Title: Equus caballus Queuosine 5'-phosphate N-glycosylase/hydrolase (QNG1)

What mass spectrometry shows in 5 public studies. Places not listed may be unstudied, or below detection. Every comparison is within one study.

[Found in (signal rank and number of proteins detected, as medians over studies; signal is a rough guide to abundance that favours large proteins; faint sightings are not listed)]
endometrium [#850 of 2000 (1 study)]
articular cartilage [#1300 of 3000 (1 study)]
left ventricle [#1300 of 2700 (1 study)]
left atrium [#1400 of 2800 (2 studies, 1200 to 1600)]
right atrium [#1500 of 3000 (1 study)]
superficial digital flexor tendon [#2000 of 4600 (1 study)]
deep digital flexor tendon [#1900 of 3900 (1 study)]
common digital extensor tendon [#2000 of 3800 (1 study)]